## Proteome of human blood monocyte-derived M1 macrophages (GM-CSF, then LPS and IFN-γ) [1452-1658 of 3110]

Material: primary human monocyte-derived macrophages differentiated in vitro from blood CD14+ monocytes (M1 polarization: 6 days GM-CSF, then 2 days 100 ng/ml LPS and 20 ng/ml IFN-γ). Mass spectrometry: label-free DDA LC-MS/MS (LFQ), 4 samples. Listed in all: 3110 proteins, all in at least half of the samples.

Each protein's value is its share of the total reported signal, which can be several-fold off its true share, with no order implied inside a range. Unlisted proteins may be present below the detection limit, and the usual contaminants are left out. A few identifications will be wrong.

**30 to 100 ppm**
  ABCC1 Multidrug resistance-associated protein 1
  ABR Active breakpoint cluster region-related protein
  ACE Angiotensin-converting enzyme
  ACIN1 Apoptotic chromatin condensation inducer in the nucleus
  ACOX3 Peroxisomal acyl-coenzyme A oxidase 3
  ACP5 Tartrate-resistant acid phosphatase type 5
  ACSF2 Medium-chain acyl-CoA ligase ACSF2, mitochondrial
  ACTL6A Actin-like protein 6A
  ADAM10 Disintegrin and metalloproteinase domain-containing protein 10
  ADAM9 Disintegrin and metalloproteinase domain-containing protein 9
  ADH5 Alcohol dehydrogenase class-3
  AIFM2 Ferroptosis suppressor protein 1
  AIMP1 Aminoacyl tRNA synthase complex-interacting multifunctional protein 1
  AKAP13 A-kinase anchor protein 13
  ALAS1 5-aminolevulinate synthase, non-specific, mitochondrial
  ALDH16A1 Aldehyde dehydrogenase family 16 member A1
  ALDH3B1 Aldehyde dehydrogenase family 3 member B1
  ALG2 Alpha-1,3/1,6-mannosyltransferase ALG2
  ALG5 Dolichyl-phosphate beta-glucosyltransferase
  AMPD2 AMP deaminase 2
  AP3B1 AP-3 complex subunit beta-1
  APOL3 Apolipoprotein L3
  APOOL MICOS complex subunit MIC27
  ARHGAP17 Rho GTPase-activating protein 17
  ARHGAP18 Rho GTPase-activating protein 18
  ARHGEF1 Rho guanine nucleotide exchange factor 1
  ATAD3A/ATAD3B ATPase family AAA domain-containing protein 3A
  ATG7 Ubiquitin-like modifier-activating enzyme ATG7
  BIN2 Bridging integrator 2
  BTF3L4 Transcription factor BTF3 homolog 4
  BUB3 Mitotic checkpoint protein BUB3
  BZW1 eIF5-mimic protein 2
  CD276 CD276 antigen
  CD58 Lymphocyte function-associated antigen 3
  CHMP4A Charged multivesicular body protein 4a
  CHTOP Chromatin target of PRMT1 protein
  CLINT1 Clathrin interactor 1
  CLPB Mitochondrial disaggregase
  CLTB Clathrin light chain B
  CMPK2 UMP-CMP kinase 2, mitochondrial
  CNPY3 Protein canopy homolog 3
  COA3 Cytochrome c oxidase assembly factor 3 homolog, mitochondrial
  COASY Bifunctional coenzyme A synthase
  CPNE3 Copine-3
  CPOX Oxygen-dependent coproporphyrinogen-III oxidase, mitochondrial
  CSTF3 Cleavage stimulation factor subunit 3
  CYBC1 Cytochrome b-245 chaperone 1
  DAPK1 Death-associated protein kinase 1
  DARS2 Aspartate--tRNA ligase, mitochondrial
  DDB1 DNA damage-binding protein 1
  DDRGK1 DDRGK domain-containing protein 1
  DDX6 Probable ATP-dependent RNA helicase DDX6
  DERA Deoxyribose-phosphate aldolase
  DHCR7 7-dehydrocholesterol reductase
  DHRS4 Dehydrogenase/reductase SDR family member 4
  DIABLO Diablo IAP-binding mitochondrial protein
  DNAJA2 DnaJ homolog subfamily A member 2
  DNAJC11 DnaJ homolog subfamily C member 11
  DNAJC13 DnaJ homolog subfamily C member 13
  DNAJC7 DnaJ homolog subfamily C member 7
  DNPEP Aspartyl aminopeptidase
  DOCK10 Dedicator of cytokinesis protein 10
  DPM3 Dolichol-phosphate mannosyltransferase subunit 3
  DTX3L E3 ubiquitin-protein ligase DTX3L
  DYNLL1 Dynein light chain 1, cytoplasmic
  ECHDC1 Ethylmalonyl-CoA decarboxylase
  EDC4 Enhancer of mRNA-decapping protein 4
  EEF1E1 Eukaryotic translation elongation factor 1 epsilon-1
  EIF2A Eukaryotic translation initiation factor 2A
  EIF3J Eukaryotic translation initiation factor 3 subunit J
  EIF3K Eukaryotic translation initiation factor 3 subunit K
  EIF3L Eukaryotic translation initiation factor 3 subunit L
  EMC4 ER membrane protein complex subunit 4
  ETF1 Eukaryotic peptide chain release factor subunit 1
  FAM120A Constitutive coactivator of PPAR-gamma-like protein 1
  FAS Tumor necrosis factor receptor superfamily member 6
  FIS1 Mitochondrial fission 1 protein
  FKBP4 Peptidyl-prolyl cis-trans isomerase FKBP4
  FKBP8 Peptidyl-prolyl cis-trans isomerase FKBP8
  GALK1 Galactokinase
  GALNT2 Polypeptide N-acetylgalactosaminyltransferase 2
  GAR1 H/ACA ribonucleoprotein complex subunit 1
  GCLC Glutamate--cysteine ligase catalytic subunit
  GET3 ATPase GET3
  GFPT1 Glutamine--fructose-6-phosphate aminotransferase [isomerizing] 1
  GLG1 Golgi apparatus protein 1
  GLOD4 Glyoxalase domain-containing protein 4
  GNAS Guanine nucleotide-binding protein G(s) subunit alpha isoforms XLas
  GRPEL1 GrpE protein homolog 1, mitochondrial
  HACD3 Very-long-chain (3R)-3-hydroxyacyl-CoA dehydratase 3
  HDLBP Vigilin
  HK2 Hexokinase-2
  HNMT Histamine N-methyltransferase
  HSDL2 Hydroxysteroid dehydrogenase-like protein 2
  IKBKB Inhibitor of nuclear factor kappa-B kinase subunit beta
  IPO7 Importin-7
  KLC1 Kinesin light chain 1
  KPNA3 Importin subunit alpha-4
  KPNA6/KPNA5 Importin subunit alpha-7
  LAIR1 Leukocyte-associated immunoglobulin-like receptor 1
  LARS1 Leucine--tRNA ligase, cytoplasmic
  LCP2 Lymphocyte cytosolic protein 2
  LEMD2 LEM domain-containing protein 2
  LGALS3BP Galectin-3-binding protein
  LILRB3 Leukocyte immunoglobulin-like receptor subfamily B member 3
  LNPK Endoplasmic reticulum junction formation protein lunapark
  LPCAT3 Lysophospholipid acyltransferase 5
  LRCH1 Leucine-rich repeat and calponin homology domain-containing protein 1
  LSM2 U6 snRNA-associated Sm-like protein LSm2
  LYPLA1 Acyl-protein thioesterase 1
  MAP1S Microtubule-associated protein 1S
  MAT2B Methionine adenosyltransferase 2 subunit beta
  MFF Mitochondrial fission factor
  MMP14 Matrix metalloproteinase-14
  MRPL12 Large ribosomal subunit protein bL12m
  NAXE NAD(P)H-hydrate epimerase
  NCKAP1L Nck-associated protein 1-like
  NDUFA12 NADH dehydrogenase [ubiquinone] 1 alpha subcomplex subunit 12
  NDUFC2/NDUFC2-KCTD14 NADH dehydrogenase [ubiquinone] 1 subunit C2
  NDUFS4 NADH dehydrogenase [ubiquinone] iron-sulfur protein 4, mitochondrial
  NDUFS5 NADH dehydrogenase [ubiquinone] iron-sulfur protein 5
  NDUFS8 NADH dehydrogenase [ubiquinone] iron-sulfur protein 8, mitochondrial
  NIT2 Omega-amidase NIT2
  NMT1 Glycylpeptide N-tetradecanoyltransferase 1
  NRP2 Neuropilin-2
  NT5C2 Cytosolic purine 5'-nucleotidase
  NUDT21 Cleavage and polyadenylation specificity factor subunit 5
  NUMA1 Nuclear mitotic apparatus protein 1
  NUMB Protein numb homolog
  NUP93 Nuclear pore complex protein Nup93
  OLA1 Obg-like ATPase 1
  ORMDL1 ORM1-like protein 1
  OXSR1 Serine/threonine-protein kinase OSR1
  P4HA1 Prolyl 4-hydroxylase subunit alpha-1
  PABPN1 Polyadenylate-binding protein 2
  PDCD6 Programmed cell death protein 6
  PITPNB Phosphatidylinositol transfer protein beta isoform
  PITRM1 Presequence protease, mitochondrial
  PLCG2 1-phosphatidylinositol 4,5-bisphosphate phosphodiesterase gamma-2
  PLOD1 Procollagen-lysine,2-oxoglutarate 5-dioxygenase 1
  PMPCA Mitochondrial-processing peptidase subunit alpha
  PNPT1 Polyribonucleotide nucleotidyltransferase 1, mitochondrial
  PPP1R9B Neurabin-2
  PRKAR2A cAMP-dependent protein kinase type II-alpha regulatory subunit
  PSMD14 26S proteasome non-ATPase regulatory subunit 14
  PTBP3 Polypyrimidine tract-binding protein 3
  PTGES Prostaglandin E synthase
  PTPRJ Receptor-type tyrosine-protein phosphatase eta
  RAB12 Ras-related protein Rab-12
  RAB32 Ras-related protein Rab-32
  RAB3D Ras-related protein Rab-3D
  RAB3GAP2 Rab3 GTPase-activating protein non-catalytic subunit
  RANBP1 Ran-specific GTPase-activating protein
  RBM25 RNA-binding protein 25
  RBM8A RNA-binding protein 8A
  RDH14 Retinol dehydrogenase 14
  RIGI Antiviral innate immune response receptor RIG-I
  RMDN1 Regulator of microtubule dynamics protein 1
  RRAGA/RRAGB Ras-related GTP-binding protein A
  RSL1D1 Ribosomal L1 domain-containing protein 1
  RUVBL2 RuvB-like 2
  SARS1 Serine--tRNA ligase, cytoplasmic
  SCO1 Protein SCO1 homolog, mitochondrial
  SEC23A Protein transport protein Sec23A
  SEC31A Protein transport protein Sec31A
  SEC62 Translocation protein SEC62
  SEPTIN11 Septin-11
  SERPINB10 Serpin B10
  SF3A3 Splicing factor 3A subunit 3
  SH3GL1 Endophilin-A2
  SHTN1 Shootin-1
  SLC12A9 Solute carrier family 12 member 9
  SLC29A3 Equilibrative nucleoside transporter 3
  SLC35A4 SLC35A4 upstream open reading frame protein
  SLC39A11 Zinc transporter ZIP11
  SNRNP40 U5 small nuclear ribonucleoprotein 40 kDa protein
  SNRPA U1 small nuclear ribonucleoprotein A
  SNRPG/SNRPGP15 Small nuclear ribonucleoprotein G
  STK26 Serine/threonine-protein kinase 26
  STRAP Serine-threonine kinase receptor-associated protein
  STX3 Syntaxin-3
  SUN2 SUN domain-containing protein 2
  SYNJ2BP Synaptojanin-2-binding protein
  TBC1D15 TBC1 domain family member 15
  TES Testin
  THEMIS2 Protein THEMIS2
  TIMM44 Mitochondrial import inner membrane translocase subunit TIM44
  TLR8 Toll-like receptor 8
  TOP2B DNA topoisomerase 2-beta
  TOR1AIP2 Torsin-1A-interacting protein 2
  TOR4A Torsin-4A
  TP53I11 Tumor protein p53-inducible protein 11
  TPP2 Tripeptidyl-peptidase 2
  TRA2A Transformer-2 protein homolog alpha
  TRAPPC4 Trafficking protein particle complex subunit 4
  TRIM21 E3 ubiquitin-protein ligase TRIM21
  TUBA1C Tubulin alpha-1C chain
  TXNDC17 Thioredoxin domain-containing protein 17
  U2AF1 Splicing factor U2AF 35 kDa subunit
  UBE2K Ubiquitin-conjugating enzyme E2 K
  UBXN4 UBX domain-containing protein 4
  UTRN Utrophin
  VAMP7 Vesicle-associated membrane protein 7
  VKORC1 Vitamin K epoxide reductase complex subunit 1
  VKORC1L1 Vitamin K epoxide reductase complex subunit 1-like protein 1
  VPS4B Vacuolar protein sorting-associated protein 4B
  WIPF1 WAS/WASL-interacting protein family member 1